Title: Saccharomyces cerevisiae ATF1 (Alcohol O-acetyltransferase 1)

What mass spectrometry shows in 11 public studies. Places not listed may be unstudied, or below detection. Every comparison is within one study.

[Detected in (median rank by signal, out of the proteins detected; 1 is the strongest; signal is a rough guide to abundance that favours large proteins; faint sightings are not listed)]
- cultured cells | rank 2300 of 3800 (6 studies, 780 to 2800)

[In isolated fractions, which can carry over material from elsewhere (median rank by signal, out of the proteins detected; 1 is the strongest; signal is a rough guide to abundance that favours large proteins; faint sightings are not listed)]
- cultured cells, ER membranes, Rtn1 immunoisolation | rank 420 of 1600 (1 study)

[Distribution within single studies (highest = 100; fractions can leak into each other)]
- fractions of cultured cells: ER membranes, Rtn1 immunoisolation 100, crude membranes 12, carbonate-washed membranes 9, whole 7

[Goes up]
- chromatin fraction of alpha-factor G1-arrested Saccharomyces cerevisiae cells; Zeocin vs untreated, in wild-type cells: 1.5x (n=3)
- Saccharomyces cerevisiae cells; 2 h recovery vs YPE growth, wild type: 2.5x (n=3)

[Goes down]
- wild-type Saccharomyces cerevisiae cells grown in SCD medium; tunicamycin (4 h) vs untreated: quantified only in WT untreated (n=4)
- wild-type Saccharomyces cerevisiae cells grown in SCD medium; tunicamycin (4 h) vs untreated, in rpn4 deletion cells: quantified only in rpn4 untreated (n=4)
- Saccharomyces cerevisiae cells grown in synthetic complete glucose medium; ups1Δ vs wild type: 2.1x (n=4)
- exponentially growing Saccharomyces cerevisiae W303 cells in YEPD medium at 25 °C; ubc4 deletion vs wild type: 1.4x (n=3)